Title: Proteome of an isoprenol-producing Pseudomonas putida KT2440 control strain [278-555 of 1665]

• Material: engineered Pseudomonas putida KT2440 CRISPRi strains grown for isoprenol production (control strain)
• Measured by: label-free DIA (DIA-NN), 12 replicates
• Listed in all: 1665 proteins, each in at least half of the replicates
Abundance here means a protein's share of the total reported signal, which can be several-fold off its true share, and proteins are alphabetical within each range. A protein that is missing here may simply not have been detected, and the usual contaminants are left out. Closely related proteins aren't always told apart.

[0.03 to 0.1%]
accA (Acetyl-coenzyme A carboxylase carboxyl transferase subunit alpha); accB (Acetyl-CoA carboxylase, biotin carboxyl carrier protein); accD (Acetyl-coenzyme A carboxylase carboxyl transferase subunit beta); acnA (Aconitate hydratase); ahpC (Alkyl hydroperoxide reductase, C subunit); algY (Alginate biosynthesis negative regulator, serine protease AlgY); amn (AMP nucleosidase); ansB (Glutaminase-asparaginase); argB (Acetylglutamate kinase); argC1 (N-acetyl-gamma-glutamyl-phosphate reductase 1); aroB (3-dehydroquinate synthase); aroF-1 (Phospho-2-dehydro-3-deoxyheptonate aldolase); atpC (ATP synthase epsilon chain); atpE (ATP synthase subunit c); atpH (ATP synthase subunit delta); bamD (Outer membrane protein assembly factor BamD); chrR (Quinone reductase); clpP (ATP-dependent Clp protease proteolytic subunit); coaD (Phosphopantetheine adenylyltransferase); codA (Cytosine deaminase); cyoA (Cytochrome o ubiquinol oxidase, subunit II); cyoB (Cytochrome o ubiquinol oxidase, subunit I); cysB (Transcriptional regulator CysB); cysD (Sulfate adenylyltransferase subunit 2); cysK (Cysteine synthase); cysS (Cysteine--tRNA ligase); dapA (4-hydroxy-tetrahydrodipicolinate synthase); davT (5-aminovalerate aminotransferase DavT).
ddlB (D-alanine--D-alanine ligase B); der (GTPase Der); dksA (RNA polymerase-binding transcription factor DksA); fabA (3-hydroxydecanoyl-[acyl-carrier-protein] dehydratase); fadB (Fatty acid oxidation complex subunit alpha); ffh (Signal recognition particle protein); fklB-1 (Peptidyl-prolyl cis-trans isomerase); fleQ (Transcriptional regulator FleQ); folD2 (Bifunctional protein FolD 2); fpr (Ferredoxin--NADP reductase); fruB (Phosphotransferase system, fructose-specific EI/HPr/EIIA components); ftsY (Signal recognition particle receptor FtsY); ftsZ (Cell division protein FtsZ); fur (Transcriptional regulator Fur); galU (UTP--glucose-1-phosphate uridylyltransferase); gatA (Glutamyl-tRNA(Gln) amidotransferase subunit A); gatB (Aspartyl/glutamyl-tRNA(Asn/Gln) amidotransferase subunit B); gcd (Glucose dehydrogenase (Pyrroloquinoline-quinone)); gcvP1 (Glycine dehydrogenase (decarboxylating) 1); gcvT-1 (Aminomethyltransferase); gdhA (Glutamate dehydrogenase); glcB (Malate synthase G); glk (Glucokinase); glmM (Phosphoglucosamine mutase); glmU (Bifunctional protein GlmU); glnS (Glutamine--tRNA ligase); gltD (Glutamate synthase, small subunit); gltX (Glutamate--tRNA ligase).
glyQ (Glycine--tRNA ligase alpha subunit); gnuK (Gluconokinase); gpmI (2,3-bisphosphoglycerate-independent phosphoglycerate mutase); gyrB (DNA gyrase subunit B); hemB-1 (Delta-aminolevulinic acid dehydratase); hemL (Glutamate-1-semialdehyde 2,1-aminomutase); hemY (HemY protein); hflK (HflK protein); hisA (1-(5-phosphoribosyl)-5-[(5-phosphoribosylamino)methylideneamino] imidazole-4-carboxamide isomerase); hisC (Histidinol-phosphate aminotransferase); hisD (Histidinol dehydrogenase); hisG (ATP phosphoribosyltransferase); hisZ (ATP phosphoribosyltransferase regulatory subunit); hldE (Bifunctional protein HldE); hom (Homoserine dehydrogenase); hpf (Ribosome hibernation promoting factor); hscA (Chaperone protein HscA homolog); hslO (33 kDa chaperonin); icd (Isocitrate dehydrogenase); infA (Translation initiation factor IF-1); ispB (Octylprenyl diphosphate synthase); ispG (4-hydroxy-3-methylbut-2-en-1-yl diphosphate synthase (flavodoxin)); katG (Catalase-peroxidase); lepA (Elongation factor 4); lptE (LPS-assembly lipoprotein LptE); lsfA (Antioxidant protein LsfA); lysA-2 (Diaminopimelate decarboxylase); mcpS (Methyl-accepting chemotaxis protein McpS).
metK (S-adenosylmethionine synthase); metZ (O-succinylhomoserine sulfhydrylase); minD (Site-determining protein); mmsA-1 (Methylmalonate-semialdehyde dehydrogenase); mmsB (3-hydroxyisobutyrate dehydrogenase); mqo2 (Probable malate:quinone oxidoreductase 2); nadE (NH(3)-dependent NAD(+) synthetase); obg (GTPase Obg); ompH (Outer membrane protein OmpH); ompR-1 (DNA-binding response regulator OmpR); petA (Ubiquinol-cytochrome c reductase iron-sulfur subunit); pgi2 (Glucose-6-phosphate isomerase 2); pheS (Phenylalanine--tRNA ligase alpha subunit); ppiC-2 (Peptidyl-prolyl cis-trans isomerase C); ppk (Polyphosphate kinase); PP_0168 (Surface adhesion protein, putative); PP_0258 (LysM domain protein); PP_0282 (Amino acid ABC transporter, periplasmic amino acid-binding protein); PP_0287 (AsmA domain-containing protein); PP_0368 (Acyl-CoA dehydrogenase, putative); PP_0395 (Type IV piliation protein); PP_0396 (UPF0229 protein PP_0396); PP_0564 (DUF2333 family protein); PP_0753 (Lipoprotein, putative); PP_0763 (Medium-chain-fatty-acid CoA ligase); PP_0773 (OmpA family protein); PP_0837 (Regulator of flagellation); PP_0864 (Ornithine decarboxylase, putative).
PP_0913 (Imelysin-like domain-containing protein); PP_1081 (Glutaredoxin); PP_1157 (Acetolactate synthase, catabolic, putative); PP_1209 (Cold-shock domain family protein); PP_1210 (DNA-binding stress protein, putative); PP_1325 (Lipoprotein, putative); PP_1502 (OmpA family protein); PP_1588 (Aminotransferase, class I); PP_1635 (DNA-binding response regulator); PP_1770 (3-phosphoshikimate 1-carboxyvinyltransferase); PP_1776 (Mannose-6-phosphate isomerase/mannose-1-phosphate guanylyltransferase); PP_1780 (Mannosyltransferase, putative); PP_1787 (Tetratricopeptide repeat protein); PP_1872 (Aminotransferase, class I); PP_1993 (Motility protein fimV); PP_2084 (Putative 4-hydroxy-4-methyl-2-oxoglutarate aldolase); PP_2131 (ABC transporter, ATP-binding protein); PP_2335 (Citrate synthase); PP_2336 (Aconitate hydratase, putative); PP_2662 (Porin domain-containing protein); PP_2687 (DUF403 domain-containing protein); PP_2688 (Circularly permuted ATP-grasp type 2 domain-containing protein); PP_2936 (ABC transporter, ATP-binding protein); PP_2947 (Transcriptional regulator MvaT, P16 subunit, putative); PP_3067 (PIN like domain-containing protein); PP_3578 (Phosphoglucomutase, alpha-D-glucose phosphate-specific); PP_3662 (Decarboxylase family protein); PP_3693 (Transcriptional regulator MvaT, P16 subunit, putative).
PP_3765 (Transcriptional regulator MvaT, P16 subunit, putative); PP_3839 (Alcohol dehydrogenase, zinc-containing); PP_4104 (Glutathione S-transferase family protein); PP_4178 (Dienelactone hydrolase family protein); PP_4203 (Electron transfer flavoprotein-ubiquinone oxidoreductase, putative); PP_4486 (Basic amino acid ABC transporter, periplasmic basic amino acid-binding protein); PP_4506 (Nitroreductase family protein); PP_4545 (3-oxoacyl-(Acyl-carrier-protein) synthase III, putative); PP_4684 (Aminoglycoside phosphotransferase domain-containing protein); PP_4798 (Membrane-bound lytic murein transglycosylase, putative); PP_4802 (UPF0250 protein PP_4802); PP_4841 (Branched-chain amino acid ABC transporter, periplasmic amino acid-binding protein, putative); PP_4944 (Carbamoyltransferase, NodU family); PP_5024 (Amino acid ABC transporter, periplasmic amino acid-binding protein); PP_5058 (Carboxyl-terminal protease); PP_5077 (SPOR domain-containing protein); PP_5118 (Thiosulfate sulfurtransferase, putative); pqqB (Coenzyme PQQ synthesis protein B); proA (Gamma-glutamyl phosphate reductase); proC-2 (Pyrroline-5-carboxylate reductase); prpB (2-methylisocitrate lyase); ptsP (Phosphoenolpyruvate-protein phosphotransferase PtsP); purD (Phosphoribosylamine--glycine ligase); purM (Phosphoribosylformylglycinamidine cyclo-ligase); purT (Formate-dependent phosphoribosylglycinamide formyltransferase); putA (Bifunctional protein PutA); pyrB (Aspartate carbamoyltransferase catalytic subunit); pyrD (Dihydroorotate dehydrogenase (quinone)).
pyrH (Uridylate kinase); qor-1 (Quinone oxidoreductase); rapA (RNA polymerase-associated protein RapA); rdgC (Recombination-associated protein RdgC); ribBA-1 (3,4-dihydroxy-2-butanone 4-phosphate synthase); rmlA (Glucose-1-phosphate thymidylyltransferase); rmlB (dTDP-glucose 4,6-dehydratase); rpmD (Large ribosomal subunit protein uL30); rpmF (Large ribosomal subunit protein bL32); rpmG (Large ribosomal subunit protein bL33); rpmI (Large ribosomal subunit protein bL35); rsfS (Ribosomal silencing factor RsfS); sdhC (Succinate dehydrogenase, cytochrome b556 subunit); secB (Protein-export protein SecB); serB (Phosphoserine phosphatase); serC (Phosphoserine aminotransferase); slyD (Peptidyl-prolyl cis-trans isomerase); spoT (Guanosine-3',5'-bis(Diphosphate) 3'-pyrophosphohydrolase); surA (Chaperone SurA); tal (Transaldolase); thiC (Phosphomethylpyrimidine synthase); tolC (Agglutination protein); topA (DNA topoisomerase 1); trpC (Indole-3-glycerol phosphate synthase); trpD (Anthranilate phosphoribosyltransferase); trpS (Tryptophan--tRNA ligase); trx-2 (Thioredoxin); trxB (Thioredoxin reductase).
ttg2C (Toluene tolerance ABC transporter, periplasmic substrate-binding protein); ttg2D (Toluene-tolerance protein); tufA (Elongation factor Tu-A); tyrS (Tyrosine--tRNA ligase); uvrA (UvrABC system protein A); yajC (Preprotein translocase, YajC subunit); ycgR (Flagellar brake protein YcgR); ychF (Ribosome-binding ATPase YchF); yidC (Membrane protein insertase YidC); zipA (Cell division protein ZipA).

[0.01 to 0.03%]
amtB (Ammonium transporter); arcC (Carbamate kinase); argF (Ornithine carbamoyltransferase); argJ (Arginine biosynthesis bifunctional protein ArgJ); aroC (Chorismate synthase); cbpA (Curved DNA-binding protein); cheA (Histidine kinase); cmk (Cytidylate kinase); cobW (Cobalamin biosynthesis protein CobW); cstA (Carbon starvation protein CstA); cysH (Phosphoadenosine phosphosulfate reductase); dxs (1-deoxy-D-xylulose-5-phosphate synthase); fabD (Malonyl CoA-acyl carrier protein transacylase); fliD (Flagellar hook-associated protein 2); folE1 (GTP cyclohydrolase 1 1); fusB (Elongation factor G 2); gshA (Glutamate--cysteine ligase); hisB (Imidazoleglycerol-phosphate dehydratase).
hpd (4-hydroxyphenylpyruvate dioxygenase); ilvA-2 (L-threonine dehydratase); lepB (Signal peptidase I); map (Methionine aminopeptidase); metH (5-methyltetrahydrofolate--homocysteine methyltransferase); nuoB (NADH-quinone oxidoreductase subunit B); nuoH (NADH-quinone oxidoreductase subunit H); nuoI (NADH-quinone oxidoreductase subunit I); nusB (Transcription antitermination protein NusB); parC (DNA topoisomerase 4 subunit A); phoQ (Histidine kinase); polA (DNA polymerase I); potG (Polyamine-transporting ATPase); PP_0112 (ABC transporter, periplasmic binding protein, putative); PP_0188 (Uroporphyrin-III C-methyltransferase, putative); PP_0482 (Ferroxidase); PP_0545 (Aldehyde dehydrogenase family protein); PP_0868 (Glycine betaine/carnitine/choline ABC transporter, ATP-binding protein, putative).
PP_0885 (Dipeptide ABC transporter, periplasmic peptide-binding protein); PP_0953 (ABC transporter, ATP-binding protein, putative); PP_1016 (Sugar ABC transporter, permease protein); PP_1756 (DUF2059 domain-containing protein); PP_1791 (Aldolase/synthase, putative); PP_1876 (ATP/GTP-binding protein of the AAA+ family); PP_2105 (DUF883 domain-containing protein); PP_2233 (Hydrolase, isochorismatase family); PP_2648 (Universal stress protein family); PP_2664 (Sensory box histidine kinase/response regulator); PP_3099 (Uricase/urate oxidase); PP_3904 (Uncharacterized protein); PP_4517 (YecA family protein); PP_4588 (Nitroreductase family protein); PP_4787 (PhoH family protein); PP_4789 (Metal ion transporter, putative); PP_4888 (Methyl-accepting chemotaxis transducer, putative); PP_4975 (Long-chain acyl-CoA thioester hydrolase family protein).
PP_5007 (Polyhydroxyalkanoate granule-associated protein GA2); PP_5055 (Rhodanese domain protein); PP_5183 (Glutamine synthetase, putative); PP_5187 (Thiamine triphosphatase); PP_5395 (N(4)-bis(aminopropyl)spermidine synthase C-terminal domain-containing protein); proB (Glutamate 5-kinase); purU-2 (Formyltetrahydrofolate deformylase); pyrE (Orotate phosphoribosyltransferase); pyrR (Transcriptional regulator PyrR); rpe (Ribulose-phosphate 3-epimerase); sdhD (Succinate dehydrogenase, hydrophobic membrane anchor protein); speA (Biosynthetic arginine decarboxylase); ssb (Single-stranded DNA-binding protein); tpiA (Triosephosphate isomerase); uvrD (DNA helicase); xanA (Phosphomannomutase); xpt (Xanthine phosphoribosyltransferase); zapE (Cell division protein ZapE).